N-Acetylalanine

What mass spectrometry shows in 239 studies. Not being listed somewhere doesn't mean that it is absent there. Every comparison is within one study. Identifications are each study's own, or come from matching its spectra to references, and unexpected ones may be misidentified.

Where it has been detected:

- blood plasma (Homo sapiens)  27 studies
- blood serum (Mus musculus)  16 studies
- blood serum (Homo sapiens)  12 studies
- liver (Mus musculus)  11 studies
- infected red blood cells (Plasmodium falciparum with Homo sapiens)  11 studies
- feces (Homo sapiens)  10 studies
- blood plasma (Mus musculus)  9 studies
- urine (Homo sapiens)  6 studies
- heart (Mus musculus)  6 studies
- cecal contents (Mus musculus)  4 studies
- feces (Mus musculus)  4 studies
- hippocampus (Rattus norvegicus)  4 studies
- liver (Homo sapiens)  3 studies
- blood (Homo sapiens)  3 studies
- left ventricle (Homo sapiens)  3 studies
- CD8+ T cells (Mus musculus)  3 studies
- retina (Mus musculus)  3 studies
- feces (microbial community with Homo sapiens)  3 studies
- skeletal muscle (Bos taurus)  2 studies
- blood serum (Canis lupus familiaris)  2 studies
- right ventricle (Homo sapiens)  2 studies
- HEK293 cells (Homo sapiens)  2 studies
- HEK293T cells (Homo sapiens)  2 studies
- lung (Mus musculus)  2 studies
- brain (Mus musculus)  2 studies
- small intestine contents (Mus musculus)  2 studies
- cerebral cortex (Mus musculus)  2 studies
- kidney (Mus musculus)  2 studies
- spleen (Mus musculus)  2 studies
- urine (Mus musculus)  2 studies
- frontal cortex (Mus musculus)  2 studies
- hypothalamus (Rattus norvegicus)  2 studies
- right ventricle (Rattus norvegicus)  2 studies
- blood plasma (Rattus norvegicus)  2 studies
- cultured cells (Saccharomyces cerevisiae)  2 studies
- eggs (Aedes albopictus)  1 study
- edible part (Allium sativum)  1 study
- whole animal (Aphaenogaster picea)  1 study
- aortic endothelial cells (Bos taurus)  1 study
- whole animal (Caenorhabditis elegans)  1 study
- L1 larva (Caenorhabditis elegans)  1 study
- cultured cells (Candida albicans)  1 study
- MDCK cells (Canis lupus familiaris)  1 study
- blood plasma (Capra hircus)  1 study
- milk (Capra hircus)  1 study
- larva (Danio rerio)  1 study
- head (Drosophila melanogaster)  1 study
- cultured cells (Escherichia coli)  1 study
- cultured cells (Fusobacterium nucleatum)  1 study
- scalp (Homo sapiens)  1 study
- keratinocytes (Homo sapiens)  1 study
- melanoma cells (Homo sapiens)  1 study
- pancreatic cyst fluid (Homo sapiens)  1 study
- fibroblasts (Homo sapiens)  1 study
- pluripotent stem cells (Homo sapiens)  1 study
- induced neurons (Homo sapiens)  1 study
- prostate (Homo sapiens)  1 study
- muscle (Homo sapiens)  1 study
- HT-29 cells (Homo sapiens)  1 study
- blood serum (Homo sapiens with Plasmodium falciparum)  1 study
- 8988T cells (Homo sapiens)  1 study
- HT-1080 cells (Homo sapiens)  1 study
- HK-2 cells (Homo sapiens)  1 study
- 786-O cells (Homo sapiens)  1 study
- 786-M1A cells (Homo sapiens)  1 study
- 786-M2A cells (Homo sapiens)  1 study
- HOG cells (Homo sapiens)  1 study
- midbrain organoids (Homo sapiens)  1 study
- intestinal lumen (Homo sapiens)  1 study
- stool (Homo sapiens)  1 study
- neutrophils (Homo sapiens)  1 study
- thyroid (Homo sapiens)  1 study
- fallopian tube epithelial cells (Homo sapiens)  1 study
- ovarian cancer cells (Homo sapiens)  1 study
- BIN-67 cells (Homo sapiens)  1 study
- A549 cells (Homo sapiens)  1 study
- A549 cells (Homo sapiens with Rickettsia parkeri)  1 study
- K562 cells (Homo sapiens)  1 study
- peripheral blood mononuclear cells (Homo sapiens)  1 study
- tumor-associated myeloid cells (Homo sapiens)  1 study
- colorectal cancer cells (Homo sapiens)  1 study
- red blood cells (Homo sapiens)  1 study
- KURAMOCHI cells (Homo sapiens)  1 study
- cerebrospinal fluid (Homo sapiens)  1 study
- primary tumor (Homo sapiens)  1 study
- metastatic tumor (Homo sapiens)  1 study
- pulmonary artery smooth muscle cells (Homo sapiens)  1 study
- MIA PaCa-2 cells (Homo sapiens)  1 study
- saliva (Homo sapiens)  1 study
- vitreous humor (Homo sapiens)  1 study
- IMR-90 cells (Homo sapiens)  1 study
- A-498 cells (Homo sapiens)  1 study
- UMRC-2 cells (Homo sapiens)  1 study
- UMRC-6 cells (Homo sapiens)  1 study
- clear cell renal cell carcinoma (Homo sapiens)  1 study
- kidney (Homo sapiens)  1 study
- right atrium (Homo sapiens)  1 study
- lymphoblastoid cell lines (Homo sapiens)  1 study
- neural progenitor cells (Homo sapiens)  1 study
- iPSC-derived forebrain neurons (Homo sapiens)  1 study
- glioma stem cells (Homo sapiens)  1 study
- liver (Macaca fascicularis)  1 study
- hepatic portal vein serum (Macaca fascicularis)  1 study
- bone marrow (Mus musculus)  1 study
- hindbrain (Mus musculus)  1 study
- induced pluripotent stem cells (Mus musculus)  1 study
- embryonic stem cells (Mus musculus)  1 study
- NIH-3T3 cells (Mus musculus)  1 study
- glioblastoma neurospheres (Mus musculus)  1 study
- placenta (Mus musculus)  1 study
- cecal contents (Mus musculus with Clostridioides difficile)  1 study
- kidney cortex (Mus musculus)  1 study
- quadriceps muscle (Mus musculus)  1 study
- cecal contents (Mus musculus with Bacteroides thetaiotaomicron with Collinsella aerofaciens with Eubacterium rectale with Parabacteroides distasonis with Edwardsiella tarda)  1 study
- cecal contents (Mus musculus with Bacteroides thetaiotaomicron with Collinsella aerofaciens with Eubacterium rectale with Parabacteroides distasonis with Edwardsiella tarda with Clostridium sporogenes)  1 study
- cecal contents (Mus musculus with Bacteroides thetaiotaomicron)  1 study
- cecal contents (Mus musculus with Clostridium sporogenes)  1 study
- cecal contents (Mus musculus with Anaerostipes sp.)  1 study
- cecal contents (Mus musculus with Citrobacter portucalensis)  1 study
- feces (Mus musculus with Bacteroides thetaiotaomicron with Collinsella aerofaciens with Eubacterium rectale with Parabacteroides distasonis with Edwardsiella tarda)  1 study
- feces (Mus musculus with Bacteroides thetaiotaomicron with Collinsella aerofaciens with Eubacterium rectale with Parabacteroides distasonis with Edwardsiella tarda with Clostridium sporogenes)  1 study
- feces (Mus musculus with Bacteroides thetaiotaomicron)  1 study
- feces (Mus musculus with Clostridium sporogenes)  1 study
- urine (Mus musculus with Anaerostipes sp.)  1 study
- urine (Mus musculus with Citrobacter portucalensis)  1 study
- blood plasma (Mus musculus with Plasmodium chabaudi)  1 study
- stress erythroid progenitors (Mus musculus)  1 study
- cecum (Mus musculus with Escherichia coli)  1 study
- cecum (Mus musculus)  1 study
- hematopoietic stem and progenitor cells (Mus musculus)  1 study
- cerebrospinal fluid (Mus musculus)  1 study
- Fh1fl/fl cells (Mus musculus)  1 study
- Fh1-/- cells (Mus musculus)  1 study
- heart ventricle (Mus musculus)  1 study
- skeletal muscle (Mus musculus)  1 study
- subcutaneous adipose tissue (Mus musculus)  1 study
- spleen B cells (Mus musculus)  1 study
- hypothalamus neurons (Mus musculus)  1 study
- tumor-associated myeloid cells (Mus musculus)  1 study
- cecal contents (Mus musculus with Eggerthella lenta)  1 study
- large intestine contents (Mus musculus)  1 study
- large intestine contents (Mus musculus with Eggerthella lenta)  1 study
- small intestine contents (Mus musculus with Eggerthella lenta)  1 study
- cultured kidney cells (Mus musculus)  1 study
- colon contents (Mus musculus)  1 study
- bone marrow-derived macrophages (Mus musculus)  1 study
- HY19636 cells (Mus musculus)  1 study
- small intestine (Mus musculus)  1 study
- embryonic liver (Mus musculus)  1 study
- embryonic cerebrospinal fluid (Mus musculus)  1 study
- colon mucosa (Mus musculus)  1 study
- white adipose tissue (Mus musculus)  1 study
- amygdala (Mus musculus)  1 study
- hippocampus (Mus musculus)  1 study
- extensor digitorum longus muscle (Mus musculus)  1 study
- soleus muscle (Mus musculus)  1 study
- lung tumor-derived cell lines (Mus musculus)  1 study
- HY15549 cells (Mus musculus)  1 study
- CD4+ T cells (Mus musculus)  1 study
- astrocytes (Mus musculus)  1 study
- rumen fluid (Ovis aries)  1 study
- fruit (Phoenix dactylifera)  1 study
- infected red blood cells (Plasmodium falciparum)  1 study
- brain (Rattus norvegicus)  1 study
- amniotic fluid (Rattus norvegicus)  1 study
- liver (Rattus norvegicus)  1 study
- cortex (Rattus norvegicus)  1 study
- heart (Rattus norvegicus)  1 study
- colon (Rattus norvegicus)  1 study
- spleen (Rattus norvegicus)  1 study
- small intestine (Rattus norvegicus)  1 study
- cerebrospinal fluid (Rattus norvegicus)  1 study
- adult female worms (Schistosoma mansoni)  1 study
- blood plasma (Tamiasciurus hudsonicus)  1 study
- tachyzoites (Toxoplasma gondii)  1 study
- tadpole (Xenopus tropicalis)  1 study
- whole tadpole (Xenopus tropicalis)  1 study
- endosperm (Zea mays)  1 study
- dental plaque (microbial community with Homo sapiens)  1 study
- cecal microbiota (microbial community)  1 study

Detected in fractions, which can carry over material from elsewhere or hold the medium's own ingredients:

- culture medium (Mus musculus)  2 studies
- cultured cells, culture medium (Acutalibacter muris)  1 study
- cultured cells, culture medium (Akkermansia muciniphila)  1 study
- cultured cells, culture medium (Bacteroides caecimuris)  1 study
- cultured cells, culture medium (Bifidobacterium animalis)  1 study
- cultured cells, culture medium (Blautia coccoides)  1 study
- cultured cells, culture medium (Clostridium innocuum)  1 study
- cultured cells, culture medium (Enterocloster clostridioformis)  1 study
- cultured cells, culture medium (Enterococcus faecalis)  1 study
- cultured cells, culture medium (Escherichia coli)  1 study
- cultured cells, culture medium (Flavonifractor plautii)  1 study
- HT-29 cells, culture medium (Homo sapiens)  1 study
- Caco-2 cells, culture medium (Homo sapiens)  1 study
- cardiac fibroblasts, culture medium (Homo sapiens)  1 study
- cultured cells, culture medium (Limosilactobacillus reuteri)  1 study
- cultured cells, culture medium (Muribaculum intestinale)  1 study
- cultured cells, culture medium (Turicimonas muris)  1 study
- cultured cells, culture medium (Veillonella parvula)  1 study

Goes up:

- septic shock with gram-negative bloodstream infection vs ICU controls [blood plasma of adult intensive care unit patients]: 1.7x (n=21)
- septic shock vs ambulatory controls [plasma from adult humans]: 1.8x (n=19)
- septic shock vs cardiogenic shock [plasma from adult humans]: 1.5x (n=19)
- cachectic vs non-cachectic C26 tumor, both on isocaloric feeding [serum of adult male CD2F1 mice bearing C26 colon carcinoma tumors]: 3.1x (n=10)
- amoxicillin vs vehicle [luminal contents of the cecum of C57BL/6 mice]: 3.3x (n=6)
- amoxicillin vs vehicle [luminal contents of the colon of C57BL/6 mice]: 4.7x (n=5)
- 15 h methionine removal vs 0 h (methionine-supplemented) [met6 knockout Saccharomyces cerevisiae CEN.PK cells]: 2.3x (n=3)
- 15 h after SAM withdrawal vs 0 h [SAM1 SAM2 double-knockout Saccharomyces cerevisiae cells (CEN.PK)]: 3x (n=3)
- medium after 30 h of activated T cell culture vs blank medium at 30 h [culture medium conditioned by activated mouse OT-I CD8+ T cells vs cell culture medium without cells, incubated for 30 h]: 1.7x (n=3)
- medium after 48 h of activated T cell culture vs blank medium at 48 h [culture medium conditioned by activated mouse OT-I CD8+ T cells vs cell culture medium without cells, incubated for 48 h]: 3.8x (n=3)
- Bacteroides thetaiotaomicron mono-colonization vs germ-free [feces of adult male Swiss Webster mice]: 1.7x (n=4)
- age 2 months vs birth [feces of infants and young children]: 2.1x (n=40)
- age 6 months vs birth [feces of infants and young children]: 2.2x (n=40)
- age 24 months vs birth [feces of infants and young children]: 1.8x (n=40)
- moderate/severe vs mild disease activity at week 0, before treatment [stool of children with ulcerative colitis]: 2.4x (n=12)
- Altered Schaedler flora colonization vs germ-free [feces of adult male C57BL/6 mice]: 2x (n=6)
- Altered Schaedler Flora colonization vs germ-free [feces of adult C57BL/6 mice]: 1.6x (n=7)
- oral contraceptives vs saline [hippocampus of adult female Sprague-Dawley rats]: 1.7x (n=8)
- MMV019721 (10x IC50, 2.5 h) vs untreated [magnetically enriched Plasmodium falciparum 3D7-infected human red blood cells in culture]: 1.9x (n=6)
- TCMDC-124553 (10x IC50, 2.5 h) vs no drug [purified 3D7 Plasmodium falciparum-infected human red blood cells]: 2.1x (n=3)
- ndufs2-/- vs wild type [whole 7-day-old zebrafish larvae]: 2.8x (n=3)
- 4T1 breast cancer (14 days) vs sham, in wild type [liver of adult female BALB/c mice]: 5.4x (n=5)
- 4T1 breast cancer (14 days) vs sham, in Nnmt knockout [liver of adult female BALB/c mice]: 5.9x (n=5)
- cholelithiasis with Liver-Gallbladder Damp-Heat syndrome vs healthy [urine of adults with cholelithiasis vs urine of adults]: 1.7x (n=28)

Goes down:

- glutamine deprivation (24 h) vs untreated [human BIN-67 ovarian cancer cells]: 2.2x (n=4)
- G6pd knockout vs G6pd control [activated splenic naive CD8+ T cells from male C57BL/6J mice, cultured with anti-CD3, anti-CD28 and IL-2 for 24 h]: 12x (n=3)
- 24 h after C. difficile challenge vs before challenge [cecal content of cefoperazone-treated adult C57BL/6 mice]: 2.4x (n=7)
- 30 h after C. difficile challenge vs before challenge [cecal content of cefoperazone-treated adult C57BL/6 mice]: 14x (n=7)
- simplified microbiota colonization vs germ-free [cecum content of 12-week-old mice]: 5.2x (n=8)
- SPF microbiota colonization vs germ-free [cecum content of 12-week-old mice]: 7.3x (n=7)
- amoxicillin vs vehicle [luminal contents of the distal small intestine of C57BL/6 mice]: 3.6x (n=6)
- exclusive enteral nutrition diet vs omnivore diet [stool of healthy adult volunteers]: 2.3x (n=10)
- specific pathogen free microbiota vs germ-free [feces of adult male C57BL/6 mice]: 2x (n=6)
- specific-pathogen-free microbiota vs germ-free [feces of adult C57BL/6 mice]: 10x (n=6)
- mutant IDH1 (NPAI) vs NPA [neurosphere cultures of primary glioblastoma cells from mice]: 1.9x (n=4)
- UQCRC1 knockout vs wild type [human HEK293T cells]: 1.7x (n=6)
- BAY 2402234 vs DMSO, in empty-vector cells [human HOG oligodendroglioma cells expressing empty vector]: 1.5x (n=8)
- BAY 2402234 vs DMSO, in IDH1 R132H cells [human HOG oligodendroglioma cells expressing IDH1 R132H]: 1.5x (n=8)
- SNAT2 knockout (no doxycycline) vs SNAT2 re-expressed (doxycycline) [mouse HY15549 iSNAT2 KPC pancreatic cancer cells (endogenous Slc38a2 deleted, dox-inducible human SLC38A2)]: 3.2x (n=5)
- intermittent fasting vs ad libitum feeding, in wild-type mice [liver of adult mice]: 1.7x (n=4)
- sodium fluoroacetate (500 µM, 3 d) vs solvent control [Toxoplasma gondii tachyzoites grown in human myotube cultures and filter-purified]: 2.1x (n=3)
- fasting for 4 hours vs fed ad libitum [whole Caenorhabditis elegans worms]: 1.5x (n=3)